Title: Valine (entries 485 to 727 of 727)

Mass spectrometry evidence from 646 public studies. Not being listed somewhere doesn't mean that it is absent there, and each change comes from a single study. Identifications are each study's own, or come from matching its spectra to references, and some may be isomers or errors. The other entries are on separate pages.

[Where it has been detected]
tail (Xenopus tropicalis) — 1 study
whole tadpole (Xenopus tropicalis) — 1 study
leaf (Zea mays with Cochliobolus heterostrophus) — 1 study
shoot (Zea mays) — 1 study
edible part (Zea mays) — 1 study
kernel (Zea mays) — 1 study
gut (microbial community with Mus musculus) — 1 study
small intestine contents (microbial community with Mus musculus) — 1 study
cecal contents (microbial community with Mus musculus) — 1 study
dental plaque (microbial community with Homo sapiens) — 1 study
open ocean surface seawater (microbial community) — 1 study
sea ice (microbial community) — 1 study
feces (microbial community with Canis lupus familiaris) — 1 study
small intestine lumen (microbial community with Homo sapiens) — 1 study
stool (microbial community with Homo sapiens) — 1 study
cultured cells (microbial community) — 1 study

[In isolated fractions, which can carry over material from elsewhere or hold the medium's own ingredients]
cultured cells, culture medium (Escherichia coli) — 2 studies
culture medium (Homo sapiens) — 2 studies
HL-1 cells, culture medium (Mus musculus) — 2 studies
culture medium (Mus musculus) — 2 studies
cultured cells, culture medium (Acinetobacter johnsonii) — 1 study
cultured cells, culture medium (Acinetobacter radioresistens) — 1 study
cultured cells, culture medium (Acutalibacter muris) — 1 study
cultured cells, culture medium (Akkermansia muciniphila) — 1 study
leaf, apoplastic fluid (Arabidopsis thaliana) — 1 study
cultured cells, culture medium (Bacteroides caecimuris) — 1 study
cultured cells, culture medium (Bifidobacterium animalis) — 1 study
cultured cells, culture medium (Blautia coccoides) — 1 study
cultured cells, culture medium (Clostridium innocuum) — 1 study
cultured cells, culture medium (Eggerthella lenta) — 1 study
cultured cells, culture medium (Enterocloster clostridioformis) — 1 study
cultured cells, culture medium (Enterococcus faecalis) — 1 study
cultured cells, culture medium (Flavonifractor plautii) — 1 study
BeWo cells, culture medium (Homo sapiens) — 1 study
breast milk, fat fraction (Homo sapiens) — 1 study
breast milk, skim fraction (Homo sapiens) — 1 study
endometrial mesenchymal stem cells, culture medium (Homo sapiens) — 1 study
HT-29 cells, culture medium (Homo sapiens) — 1 study
Caco-2 cells, culture medium (Homo sapiens) — 1 study
cardiac fibroblasts, culture medium (Homo sapiens) — 1 study
BT-474 cells, culture medium (Homo sapiens) — 1 study
CAR-T cells, culture medium (Homo sapiens) — 1 study
erythrocyte culture medium, culture medium (Homo sapiens) — 1 study
erythrocyte culture medium, culture medium (Homo sapiens with Babesia divergens) — 1 study
lymphoblastoid cell lines, culture medium (Homo sapiens) — 1 study
cultured cells, culture medium (Limosilactobacillus reuteri) — 1 study
cultured cells, culture medium (Muribaculum intestinale) — 1 study
C2C12 myotubes, culture medium (Mus musculus) — 1 study
heart interstitial fluid, interstitial fluid (Mus musculus) — 1 study
kidney interstitial fluid, interstitial fluid (Mus musculus) — 1 study
liver interstitial fluid, interstitial fluid (Mus musculus) — 1 study
lung interstitial fluid, interstitial fluid (Mus musculus) — 1 study
mesenchymal stem cells, cytosol (Mus musculus) — 1 study
mesenchymal stem cells, mitochondria (Mus musculus) — 1 study
cultured cells, culture medium (Salmonella enterica) — 1 study
cultured cells, culture medium (Streptococcus mutans) — 1 study
HEC-1-A cells, culture medium (Streptococcus pyogenes with Homo sapiens) — 1 study
cultured cells, culture medium (Turicimonas muris) — 1 study
cultured cells, culture medium (Veillonella parvula) — 1 study
reactor water, culture medium (microbial community) — 1 study

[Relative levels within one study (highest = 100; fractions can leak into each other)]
Canis lupus familiaris: ileum 100, duodenum 68, colon 4, rectum 3
Quercus ilex: root 100, acorn 75, leaf 8

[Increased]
Tfam knockout vs wild type — FACS-sorted alveolar macrophages from bronchoalveolar lavage of adult mice — 1.9x (n=3)
glucose deprivation (24 h) vs untreated — human BIN-67 ovarian cancer cells — 3.5x (n=4)
glutamine deprivation (24 h) vs untreated — human BIN-67 ovarian cancer cells — 9.5x (n=4)
insulin withdrawal (about 8 h) vs insulin infusion in type 1 diabetes — blood plasma of adult humans — 1.6x (n=8)
high-fat diet with placebo vs chow diet — plasma of 129S6/SvEvTac mice from Taconic Farms — 1.5x (n=4)
gestational diabetes vs healthy pregnancy — blood plasma of pregnant women — 2.2x (n=20)
diabetic vs healthy — serum of pet dogs — 1.7x (n=12)
diabetic vs healthy, both fasted — serum of adult dogs — 1.9x (n=15)
diabetic vs healthy, both fed — serum of adult dogs — 1.7x (n=12)
diabetic vs healthy, both fasted — serum of pet dogs — 2.1x (n=9)
heat-killed E. coli (18 h) vs untreated, in RagA knockout — bone marrow-derived macrophages from tamoxifen-induced Cre RagA knockout mice — 2.1x (n=6)
killed Citrobacter rodentium (4 h) vs untreated — bone marrow-derived macrophages from mice — 11x (n=4)
10 mM dimethylmalonate vs untreated — human BT-474 breast cancer cells — 1.9x (n=3)
20 mM dimethylmalonate vs untreated — human BT-474 breast cancer cells — 5x (n=3)
0.05 µM rotenone vs untreated (24 h) — human BT-474 breast cancer cells — 1.6x (n=3)
0.1 µM rotenone vs untreated (24 h) — human BT-474 breast cancer cells — 1.7x (n=3)
1 µM rotenone vs untreated (24 h) — human BT-474 breast cancer cells — 1.9x (n=3)
2 µM rotenone vs untreated (24 h) — human BT-474 breast cancer cells — 2x (n=3); this study has 3 more such comparisons
5 µM Fasnall vs vehicle — human BT-474 breast cancer cells — 1.7x (n=3)
10 µM Fasnall vs vehicle — human BT-474 breast cancer cells — 2.1x (n=3)
20 µM Fasnall vs vehicle — human BT-474 breast cancer cells — 2.4x (n=3)
40 µM Fasnall vs vehicle — human BT-474 breast cancer cells — 3x (n=3)
5 uM Fasnall vs untreated — human BT-474 breast cancer cells (intracellular metabolites) — 2x (n=3)
40 uM Fasnall vs untreated — human BT-474 breast cancer cells (intracellular metabolites) — 2.8x (n=3)
high-fat diet (placebo water) vs chow diet — cecal contents of 129S1/SvImJ mice — 3.9x (n=4)
high-fat diet (placebo water) vs chow diet — cecal contents of 129S6/SvEvTac mice — 5.6x (n=4)
metronidazole vs placebo, both on high-fat diet — cecal contents of 129S1/SvImJ mice — 3.9x (n=4)
metronidazole vs placebo, both on high-fat diet — cecal contents of C57BL/6J mice — 3.9x (n=4)
DSS colitis (1.5% DSS for 5 days) vs control — cecal contents of C57BL/6 mice — 17x (n=5)
ampicillin vs vehicle, both with mock gavage — cecum tissue of 8-week-old female C57BL/6J mice — 1.7x (n=5)
streptozotocin-induced type 1 diabetes vs vehicle — cortex of microwave-fixed adult mice — 2.3x (n=7)
LPM virulence-inducing medium (4 h) vs LB rich medium — Salmonella Typhimurium ATCC 14028 cells grown in Luria-Bertani medium — 3.7x (n=3)
nos complement vs nos mutant — Staphylococcus aureus cells grown 4 h in tryptic soy broth without dextrose — 2x (n=3)
ridA mutant vs wild type, both in minimal medium — Salmonella enterica serovar Typhimurium LT2 cells — 3.6x (n=10)
ridA mutant vs wild type, both in minimal medium — spent culture medium of Salmonella enterica serovar Typhimurium LT2 — 5x (n=10)
rapamycin vs DMSO, wild-type — Saccharomyces cerevisiae cells grown in YPAD medium — 1.6x (n=4)
rapamycin vs DMSO, gem1 knockout — Saccharomyces cerevisiae cells grown in YPAD medium — 2.3x (n=4)
GSH1 deletion vs wild type — Saccharomyces cerevisiae cells grown in synthetic complete medium — 1.9x (n=5)
high CO2 (3%) vs very-low CO2 (0.03%), 24 h — Microchloropsis gaditana NIES 2587 cells grown in F/2 medium — 5.4x (n=3)
Clostridium innocuum culture vs uninoculated medium — culture supernatant of Clostridium innocuum grown anaerobically in modified BHI broth vs uninoculated modified BHI broth processed like culture supernatants — 1.5x (n=4)
Bacteroides caecimuris culture vs uninoculated medium — culture supernatant of Bacteroides caecimuris grown anaerobically in modified BHI broth vs uninoculated modified BHI broth processed like culture supernatants — 1.7x (n=4)
MOPS rich medium vs MOPS minimal medium, growth stages pooled — Escherichia coli BW25113 cells grown in MOPS rich medium vs Escherichia coli BW25113 cells grown in MOPS minimal medium with glucose — 27x (n=12)
2 h methionine removal vs 0 h (methionine-supplemented) — met6 knockout Saccharomyces cerevisiae CEN.PK cells — 4.4x (n=3)
4 h methionine removal vs 0 h (methionine-supplemented) — met6 knockout Saccharomyces cerevisiae CEN.PK cells — 23x (n=3)
15 h methionine removal vs 0 h (methionine-supplemented) — met6 knockout Saccharomyces cerevisiae CEN.PK cells — 43x (n=3)
2 h after SAM withdrawal vs 0 h — SAM1 SAM2 double-knockout Saccharomyces cerevisiae cells (CEN.PK) — 1.8x (n=3)
4 h after SAM withdrawal vs 0 h — SAM1 SAM2 double-knockout Saccharomyces cerevisiae cells (CEN.PK) — 4.7x (n=3)
6 h after SAM withdrawal vs 0 h — SAM1 SAM2 double-knockout Saccharomyces cerevisiae cells (CEN.PK) — 5.9x (n=3)
15 h after SAM withdrawal vs 0 h — SAM1 SAM2 double-knockout Saccharomyces cerevisiae cells (CEN.PK) — 5.8x (n=3)
PolG D256A mutant vs wild-type PolG tumor-derived cell lines — culture medium conditioned by mouse non-small-cell lung cancer tumor-derived cell lines — 2.5x (n=4)
streptozotocin-induced type 1 diabetes vs vehicle — dorsal vagal complex of microwave-fixed adult mice — 1.9x (n=8)
5 nM rotenone vs vehicle (DMSO) — whole zebrafish embryos at 48 h post-fertilization — 1.6x (n=3)
SHIN1 (48 h) vs vehicle — lineage-depleted erythroid progenitor cells from E14.5 mouse fetal liver, expanded in culture — 1.6x (n=3)
Escherichia coli colonization vs germ-free — feces of germ-free C57BL/6 mice — 2.6x (n=3)
clindamycin with placebo (days 26-28) vs baseline — feces of healthy adult domestic shorthair cats — 1.7x (n=8)
clindamycin with synbiotic (days 26-28) vs baseline — feces of healthy adult domestic shorthair cats — 2.9x (n=8)
Anaerostipes sp. mono-colonization vs germ-free — feces of adult male Swiss Webster mice — 1.6x (n=8)
age 6 months vs birth — feces of infants and young children — 2.1x (n=40)
age 24 months vs birth — feces of infants and young children — 2.9x (n=40)
Crohn's disease vs healthy controls — human feces — 1.8x (n=27)
high-cellulose purified diet with 8% inulin vs low-fiber purified diet, both with anti-PD-1 — feces of female C57BL/6J mice bearing subcutaneous tumors — 1.6x (n=6)
specific pathogen free microbiota vs germ-free — feces of adult male C57BL/6 mice — 5.2x (n=6)
high temperature vs control temperature, 7 days — flag leaves of bread wheat cultivar Sonalika — 3.2x (n=6)
high temperature vs control temperature, 10 days — flag leaves of stay-green bread wheat genotype — 2x (n=6)
KPC tumor-bearing vs saline control, young mice — gastrocnemius muscle of young (8-week-old) male mice — 1.7x (n=5)
human amylin transgenic (HIP) vs wild type — heart tissue of 1-year-old rats — 1.9x (n=8)
CHCHD10 S55L mutant vs wild type at 225 days — heart tissue of mice — 1.8x (n=5)
streptozotocin-induced type 1 diabetes vs vehicle — hippocampus of microwave-fixed adult mice — 1.7x (n=8)
1000 nM methotrexate (24 h) vs vehicle — human K562 cells — 1.6x (n=10)
cecal ligation and puncture sepsis (24 h) vs sham, both given 12C-serine — kidney of adult mice — 1.5x (n=4)
240 min vs baseline of perfusion, warm ischemia kidneys — perfusate of isolated pig kidneys perfused normothermically with autologous whole blood — 2.9x (n=6)
4 h of perfusion vs baseline in control kidneys — red blood cell based perfusate of isolated normothermically perfused pig kidneys — 23x (n=3)
4 h of perfusion vs baseline in warm ischemia kidneys — red blood cell based perfusate of isolated normothermically perfused pig kidneys — 6.1x (n=3)
4 h of perfusion vs baseline in cold ischemia kidneys — red blood cell based perfusate of isolated normothermically perfused pig kidneys — 11x (n=4)
60 min of perfusion vs baseline, kidneys donated after circulatory death — perfusate of normothermically perfused human kidneys donated after circulatory death and not used for transplantation — 4.7x (n=4)
2 h of perfusion vs baseline, kidneys donated after circulatory death — perfusate of normothermically perfused human kidneys donated after circulatory death and not used for transplantation — 6.2x (n=4)
4 h of perfusion vs baseline, kidneys donated after circulatory death — perfusate of normothermically perfused human kidneys donated after circulatory death and not used for transplantation — 7.5x (n=4)
ndufs2-/- vs wild type — whole 7-day-old zebrafish larvae — 12x (n=3)
drought for 12 days vs well-watered, wild type — rosette leaves of 3-week-old Arabidopsis thaliana Col-0 (DR5 line) plants — 2.3x (n=5)
drought for 14 days vs well-watered, wild type — rosette leaves of 3-week-old Arabidopsis thaliana Col-0 (DR5 line) plants — 5.6x (n=5)
drought for 14 days vs well-watered, hda6 mutant — rosette leaves of 3-week-old Arabidopsis thaliana Col-0 (DR5 line) plants — 1.7x (n=4)
ischemic cardiomyopathy vs donor, males — left ventricular myocardium of human hearts — 1.6x (n=7)
high-protein diet vs normal control diet, in streptozotocin-induced diabetic mice — liver of adult male C57BL/6J mice fasted 16 h and then fed a liquid diet — 1.5x (n=8)
human amylin transgenic (HIP) vs wild type — liver of 1-year-old rats — 1.5x (n=10)
day 1 vs day 7 after birth — liver of C57BL/6 mice — 2x (n=3)
11 Gy irradiation vs no irradiation, both after saline infusion — liver of adult mice — 1.9x (n=4)
chronic 5% CCl4 vs olive oil control — liver of mice — 1.6x (n=6)
chronic 10% CCl4 vs olive oil control — liver of mice — 1.5x (n=6)
acute 5% CCl4 vs olive oil control — liver of mice — 1.7x (n=6)
high-fat diet with 1.5% BHA vs high-fat diet alone — liver of adult male and female C57BL/6J mice — 4x (n=14)
homocysteine medium (48 h) vs methionine medium — human MDA-MB-468 breast cancer cells — 2.2x (n=4)
maturity period vs expansion period — mother bulbs of field-grown Corydalis yanhusuo — 1.9x (n=3)
no added ammonium vs 3 g/L ammonium, both with 160 mg/L CTAB at high oxygen pressure — filtered water from membrane biofilm reactors degrading CTAB, composite and polypropylene membranes pooled — 3.2x (n=6)
zinc sulfate (300 µmol/L, 1 week) vs untreated — roots of hydroponically grown Amaranthus caudatus plants — 1.8x (n=3)
germinated 24 h (30 °C, 6 h light, 110% water) vs soaked 5 h — seeds of cowpea (Vigna unguiculata) — 6.9x (n=3)
35 °C vs 25 °C germination, both dark and 80% water — seeds of cowpea (Vigna unguiculata) — 5.4x (n=3)
35 °C vs 25 °C germination, both 12 h light and 140% water — seeds of cowpea (Vigna unguiculata) — 1.9x (n=3)
early imbibition at 25°C (12 h) vs dry seeds — seeds of Lens culinaris cv. Anicia — 3.9x (n=3)
late (24 h) vs early (12 h) imbibition at 25°C — seeds of Lens culinaris cv. Anicia — 4.1x (n=3)
early imbibition at 30°C (8 h) vs dry seeds — seeds of Lens culinaris cv. Anicia — 4.5x (n=3)
late (24 h) vs early (8 h) imbibition at 30°C — seeds of Lens culinaris cv. Anicia — 3.4x (n=3)
Ky-2 plus NaCl vs NaCl alone, 10 h — whole seedlings of Arabidopsis thaliana Col-0 grown in liquid culture — 1.7x (n=6)
Ky-2 plus NaCl vs NaCl alone, 24 h — whole seedlings of Arabidopsis thaliana Col-0 grown in liquid culture — 1.8x (n=5)
acc1-5 mutant vs wild type — 12-day-old Arabidopsis thaliana Col-0 seedlings — 2.9x (n=7)
12 h vs 2 min after shift from high CO2 to ambient air, cytGLYK line — shoots of 2-week-old Arabidopsis thaliana Col plants grown under high CO2 — 2.2x (n=3)
streptozotocin vs control — skeletal muscle of mice — 2.5x (n=6)
5-FU vs untreated, in tumor-bearing mice — skeletal muscle of BALB/c mice — 2.2x (n=6)
HbbTh3/+ beta-thalassemia model vs wild type — spleen of aged C57BL/6 mice — 1.5x (n=9)
22 h cold ischemia vs no ischemia, urine from second hour of perfusion — urine from isolated normothermically perfused pig kidneys — 2.7x (n=6)
cholelithiasis with Liver-Gallbladder Damp-Heat syndrome vs healthy — urine of adults with cholelithiasis vs urine of adults — 1.6x (n=28)
human IMPDH2 S160del overexpression vs uninjected — whole stage 41 Xenopus tropicalis tadpoles — 1.6x (n=5)
human IMPDH2 S160del vs wild-type human IMPDH2 overexpression — whole stage 41 Xenopus tropicalis tadpoles — 1.6x (n=5)

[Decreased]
MDI differentiation day 8 vs undifferentiated — mouse 3T3-L1 cells — 6.5x (n=3)
day 7 of differentiation vs day 0, control siRNA — mouse 3T3-L1 cells — 1.8x (n=3)
Idh3b siRNA vs control siRNA, day 7 of differentiation — mouse 3T3-L1 cells — 1.6x (n=3)
0.25% MgSO4 vs 0.01% MgSO4 — biofilms of Escherichia coli grown for 72 h in CFA medium — 1.6x (n=5)
GHR knockout vs wild type — plasma of fasted young adult male mice of the global GHR knockout line — 2.1x (n=6)
long-chain triglyceride ketogenic diet vs control diet — plasma of mice bearing A375 human melanoma xenografts — 2x (n=11)
LCT-MCT ketogenic diet vs control diet — plasma of mice bearing A375 human melanoma xenografts — 2x (n=10)
LCT-MCT ketogenic diet vs control diet — plasma of mice bearing WM3000 human melanoma xenografts — 1.6x (n=12)
long-chain triglyceride ketogenic diet vs control diet — plasma of mice bearing WM3311 human melanoma xenografts — 1.9x (n=10); this study has 3 more such comparisons
septic shock vs ambulatory controls — plasma from adult humans — 1.8x (n=19)
16 h fast vs fed, SIRT1 overexpression — serum of 15-month-old male mice — 1.9x (n=7)
4 h fast vs fed, SIRT1 overexpression — serum of 15-month-old male mice — 1.9x (n=7)
16 h fast vs fed, SIRT6 overexpression — serum of 15-month-old male mice — 1.8x (n=6)
4 h fast vs fed, SIRT6 overexpression — serum of 15-month-old male mice — 1.7x (n=6)
Aldh7a1 knockout vs wild type — brain of 15-17 week old mice — 1.5x (n=3)
nurses aged 7-10 days vs newly emerged workers — brains of honeybee workers — 1.7x (n=15)
new foragers vs newly emerged workers — brains of honeybee workers — 1.6x (n=11)
experienced foragers vs newly emerged workers — brains of honeybee workers — 2.1x (n=11)
antimicrobials vs untreated control — brain of adult zebrafish — 1.5x (n=8)
vancomycin vs placebo, both on high-fat diet — cecal contents of 129S1/SvImJ mice — 3x (n=4)
vancomycin vs placebo, both on high-fat diet — cecal contents of C57BL/6J mice — 4.3x (n=4)
fiber-rich vs fiber-free diet, both colonized with 14SM — cecal contents of BALB/c mice colonized with a 14-member synthetic human gut microbiota — 8.7x (n=4)
14SM colonization vs germ-free, both on fiber-rich diet — cecal contents of BALB/c mice colonized with a 14-member synthetic human gut microbiota vs cecal contents of germ-free BALB/c mice — 3.2x (n=4)
LPM 20 h vs LPM 4 h — Salmonella Typhimurium ATCC 14028 cells grown in Luria-Bertani medium — 2.8x (n=3)
ridA Rid2 Rid7 triple knockout vs wild type — Salmonella enterica cells grown in M9 minimal medium — 1.8x (n=6)
nos mutant vs wild type — Staphylococcus aureus cells grown 4 h in tryptic soy broth without dextrose — 1.7x (n=3)
1 mM L-isoleucine vs no supplement, in ridA mutant — Salmonella enterica serovar Typhimurium LT2 cells — 6.7x (n=10)
1 mM glycine vs no supplement, in ridA mutant — Salmonella enterica serovar Typhimurium LT2 cells — 2.1x (n=10)
adaptively evolved crp mutant populations vs ancestral crp mutant — Escherichia coli K-12 MG1655 cells grown aerobically in glucose minimal medium with MOPS — 2.3x (n=6)
gem1 knockout vs wild-type, both DMSO — Saccharomyces cerevisiae cells grown in YPAD medium — 1.6x (n=4)
raffinose shift (about 8 h) vs glucose, wild type with empty vector — Saccharomyces cerevisiae BY4743 cells — 2.3x (n=3)
0.15 mM MnCl2 for 60 min vs untreated, yqgC sodA deletion — Bacillus subtilis CU1065 cells grown in LB — 4.2x (n=3)
medium after 48 h of activated T cell culture vs blank medium at 48 h — culture medium conditioned by activated mouse OT-I CD8+ T cells vs cell culture medium without cells, incubated for 48 h — 3.8x (n=3)
Bacteroides acidifaciens colonization vs germ-free — feces of germ-free C57BL/6 mice — 4.8x (n=4)
clindamycin with synbiotic (end of 21-day treatment) vs baseline — feces of healthy adult domestic shorthair research cats — 3.5x (n=7)
conventional microbiota vs germ-free — feces of adult male Swiss Webster mice — quantified only in germ-free conventional cohort (n=3)
day 7 vs day 3 post-infection — galea homogenate supernatant from C57BL/6J mice with S. aureus craniotomy infection — 5.3x (n=5)
bupropion vs no drug, both in 30 mM glucose — Schwann cells derived from human pluripotent stem cells — 1.9x (n=4)
Dars2 knockout vs control, both Dars2 fl/fl mice given tamoxifen — intestinal epithelial cells from the proximal small intestine of adult Dars2 fl/fl mice — 1.6x (n=8)
60 min warm ischemia vs no ischemia, after 240 min of perfusion — perfusate of isolated pig kidneys perfused normothermically with autologous whole blood — 1.9x (n=6)
60 min warm ischemia vs no ischemia, after 60 min of perfusion — perfusate of isolated pig kidneys perfused normothermically with autologous whole blood — 1.8x (n=6)
warm ischemia vs control kidneys, at 4 h of perfusion — red blood cell based perfusate of isolated normothermically perfused pig kidneys — 2x (n=3)
warm ischemia vs control kidneys, at 1 h of perfusion — red blood cell based perfusate of isolated normothermically perfused pig kidneys — 1.9x (n=3)
pentobarbital anesthesia vs cervical dislocation — liver of adult male C57BL/6J mice — 1.6x (n=8)
involution day 4 vs lactation day 10 — liver of female rats — 1.8x (n=4)
involution day 6 vs lactation day 10 — liver of female rats — 1.6x (n=5)
day 21 vs day 7 after birth — liver of C57BL/6 mice — 2.9x (n=5)
day 28 vs day 7 after birth — liver of C57BL/6 mice — 3.2x (n=5)
day 56 vs day 7 after birth — liver of C57BL/6 mice — 3.5x (n=5)
Fasnall (6 h) vs control — liver of adult female NSG mice — 1.6x (n=3)
hSPAR overexpression vs empty vector — human MDA-MB-231 breast cancer cells — 2x (n=3)
hSPAR-C overexpression vs empty vector — human MDA-MB-231 breast cancer cells — 1.9x (n=3)
TNFα + IL1β vs vehicle, 48 h, attached — human MDA-MB-453 breast cancer cells cultured with 13C11-tryptophan — 1.7x (n=3)
LCT-MCT ketogenic diet vs control diet — A375 human melanoma xenograft tumors in mice — 1.6x (n=10)
LCT-MCT ketogenic diet vs control diet — WM3000 human melanoma xenograft tumors in mice — 1.5x (n=12)
long-chain triglyceride ketogenic diet vs control diet — WM3311 human melanoma xenograft tumors in mice — 1.6x (n=9)
LCT-MCT ketogenic diet vs control diet — WM3311 human melanoma xenograft tumors in mice — 1.5x (n=9)
high vs low oxygen pressure, both with 160 mg/L CTAB plus 3 g/L ammonium — filtered water from membrane biofilm reactors degrading CTAB, composite and polypropylene membranes pooled — 3x (n=6)
bilirubin (41 µM, 8 h) vs DMSO, infected cells — human red blood cells cultured in vitro — 1.7x (n=5)
BST204 100 mg/kg plus 5-FU vs 5-FU alone, in tumor-bearing mice — skeletal muscle of BALB/c mice — 2x (n=6)
BST204 200 mg/kg plus 5-FU vs 5-FU alone, in tumor-bearing mice — skeletal muscle of BALB/c mice — 1.7x (n=6)
fasting for 4 hours vs fed ad libitum — whole Caenorhabditis elegans worms — 3.3x (n=3)

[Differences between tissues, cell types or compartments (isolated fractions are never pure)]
colon vs ileum — intestinal contents of healthy adult dogs — 7.4x lower (n=6)
galea vs brain, day 3 post-infection — Mus musculus tissue homogenate supernatant — 4.8x higher (n=5)
kidney vs heart interstitial fluid — Mus musculus interstitial fluid — 1.6x higher (n=8)
leaf vs acorn — Quercus ilex — 6.6x lower (n=3)
liver vs heart — Mus musculus — 1.8x higher (n=8)
root vs leaf — Quercus ilex — 11x higher (n=3)
son bulb vs mother bulb, expansion period — Corydalis yanhusuo — 1.7x higher (n=3)